# AKAP9, A-kinase anchoring protein 9 in Bos taurus

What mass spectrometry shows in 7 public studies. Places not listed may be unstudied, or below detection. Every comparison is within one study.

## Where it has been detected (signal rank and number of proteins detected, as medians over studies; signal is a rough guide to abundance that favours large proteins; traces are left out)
testis [#750 of 4400 (1 study)]
anterior pituitary [#810 of 3800 (1 study)]
arcuate nucleus [#1200 of 4300 (1 study)]
kidney [#1600 of 5200 (1 study)]
MDBK cells [#2100 of 3100 (1 study)]
MDBK cells (Bos taurus with Caprine alphaherpesvirus 1) [#2200 of 3100 (1 study)]
granulosa cells [#2600 of 4100 (1 study)]

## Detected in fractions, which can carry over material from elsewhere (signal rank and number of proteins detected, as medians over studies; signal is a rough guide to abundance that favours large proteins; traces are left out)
uterine fluid, extracellular vesicles [#210 of 1200 (1 study)]